**Danio rerio LOC559637 (Synaptotagmin)**

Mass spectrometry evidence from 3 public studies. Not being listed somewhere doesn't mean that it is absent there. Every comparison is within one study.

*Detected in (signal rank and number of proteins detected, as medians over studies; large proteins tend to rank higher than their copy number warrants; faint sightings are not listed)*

medulla oblongata | rank 220 of 580 (1 study)
tectum and habenula | rank 280 of 720 (1 study)
larval trunk | rank 1900 of 5700 (1 study)
embryo | rank 4900 of 7700 (1 study)